3-(4-Hydroxyphenyl)propionic acid

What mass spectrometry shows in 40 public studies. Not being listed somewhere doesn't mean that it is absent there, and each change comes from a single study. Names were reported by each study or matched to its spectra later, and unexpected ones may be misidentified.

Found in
* blood serum (Mus musculus) — 6 studies
* feces (Homo sapiens) — 4 studies
* cecal contents (Mus musculus) — 4 studies
* blood plasma (Mus musculus) — 3 studies
* blood plasma (Homo sapiens) — 2 studies
* feces (Mus musculus) — 2 studies
* cecum (Mus musculus) — 2 studies
* colon contents (Mus musculus) — 2 studies
* feces (microbial community with Homo sapiens) — 2 studies
* cultured cells (Acinetobacter johnsonii) — 1 study
* cultured cells (Acinetobacter radioresistens) — 1 study
* blood plasma (Bos taurus) — 1 study
* uterine fluid (Bos taurus) — 1 study
* colon (Canis lupus familiaris) — 1 study
* rectum (Canis lupus familiaris) — 1 study
* feces (Felis catus) — 1 study
* saliva (Homo sapiens) — 1 study
* blood serum (Homo sapiens) — 1 study
* cecal contents (Mesocricetus auratus) — 1 study
* feces (Mus musculus with Clostridia) — 1 study
* cecal contents (Mus musculus with Clostridium sporogenes) — 1 study
* feces (Mus musculus with Clostridium sporogenes) — 1 study
* urine (Mus musculus) — 1 study
* urine (Mus musculus with Clostridium sporogenes) — 1 study
* cecal contents (Mus musculus with Bacteroides thetaiotaomicron with Clostridium sporogenes with Escherichia coli) — 1 study
* cecal contents (Mus musculus with Bacteroides thetaiotaomicron with Clostridium sporogenes with Escherichia coli with Clostridioides difficile) — 1 study
* blood plasma (Mus musculus with Plasmodium chabaudi) — 1 study
* cecum (Mus musculus with Escherichia coli) — 1 study
* colon mucosa (Mus musculus) — 1 study
* stomach contents (Mus musculus) — 1 study
* edible part (Olea europaea) — 1 study
* rumen fluid (Ovis aries) — 1 study
* urine (Rattus norvegicus) — 1 study
* feces (Sus scrofa) — 1 study
* cecal contents (microbial community with Mus musculus) — 1 study
* feces (microbial community with Mus musculus) — 1 study
* feces (microbial community with Canis lupus familiaris) — 1 study

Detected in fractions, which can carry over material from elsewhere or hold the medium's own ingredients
* cultured cells, culture medium (Acinetobacter johnsonii) — 1 study
* cultured cells, culture medium (Acinetobacter radioresistens) — 1 study

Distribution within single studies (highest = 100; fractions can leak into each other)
* Canis lupus familiaris: rectum 100, colon 20, ileum 1, duodenum 1

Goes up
* cows with metritis vs cows without metritis, at metritis diagnosis — blood plasma of Holstein dairy cows — 2.6× (n=52)
* wild-type vs toxin-deficient C. difficile R20291 infection — cecal contents of gnotobiotic Swiss Webster mice colonized with B. thetaiotaomicron, C. sporogenes and E. coli — 5.4× (n=5)
* fiber-rich diet vs fiber-free diet — cecal contents of specific-pathogen-free female BALB/c mice — 6.9× (n=4)
* Clostridium sporogenes colonization vs germ-free, in MCAD+/+ mice — urine of gnotobiotic mice — quantified only in WT colonized (n=11)
* Clostridium sporogenes colonization vs germ-free, in MCAD-/- mice — urine of gnotobiotic mice — quantified only in MCAD KO colonized (n=12)
* cows with metritis vs matched cows without metritis, on the day of metritis diagnosis — uterine fluid of Holstein dairy cows — 350× (n=52)

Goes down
* ozone vs air exposure, both on normal drinking water — serum of adult male C57BL/6J mice — 3× (n=8)
* antibiotic cocktail vs normal drinking water, both exposed to air — serum of adult male C57BL/6J mice — 1.8× (n=7)
* fldC mutant vs wild-type Clostridium sporogenes colonization — serum of germ-free Swiss Webster mice mono-colonized with Clostridium sporogenes — 14× (n=5)
* streptomycin treatment vs untreated — cecal contents of adult C57BL/6 mice — 22× (n=4)
* fldC mutant vs wild-type Clostridium sporogenes colonization — cecal contents of germ-free Swiss Webster mice mono-colonized with Clostridium sporogenes — 120× (n=5)
* toxin-deficient C. difficile R20291 infection vs uninfected — cecal contents of gnotobiotic Swiss Webster mice colonized with B. thetaiotaomicron, C. sporogenes and E. coli — 3.6× (n=4)
* restraint stress (collected 45 min later) vs naive — caecal contents of adult male conventional C57BL/6J mice — 2.4× (n=7)
* amoxicillin vs vehicle — luminal contents of the cecum of C57BL/6 mice — 59× (n=6)
* amoxicillin vs vehicle — luminal contents of the colon of C57BL/6 mice — 51× (n=5)
* amoxicillin vs vehicle — luminal contents of the distal small intestine of C57BL/6 mice — 4.3× (n=6)
* clindamycin with placebo (days 26-28) vs baseline — feces of healthy adult domestic shorthair cats — 14× (n=8)
* clindamycin with synbiotic (days 26-28) vs baseline — feces of healthy adult domestic shorthair cats — 7.2× (n=8)
* clindamycin with placebo (end of 21-day treatment) vs baseline — feces of healthy adult domestic shorthair research cats — 7.8× (n=4)
* clindamycin with synbiotic (end of 21-day treatment) vs baseline — feces of healthy adult domestic shorthair research cats — 13× (n=7)
* fldC mutant vs wild-type Clostridium sporogenes colonization — feces of germ-free Swiss Webster mice mono-colonized with Clostridium sporogenes — 91× (n=5)
* ketogenic diet vs standard diet — feces of AOM/DSS-treated C57BL/6 mice with a humanized gut microbiome — 25× (n=8)
* amoxicillin vs vehicle — luminal contents of the stomach of C57BL/6 mice — 5.8× (n=6)
* fldC mutant vs wild-type Clostridium sporogenes colonization — urine of germ-free Swiss Webster mice mono-colonized with Clostridium sporogenes — 190× (n=3)

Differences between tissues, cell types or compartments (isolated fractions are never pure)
* colon vs ileum — intestinal contents of healthy adult dogs — 42× higher (n=6)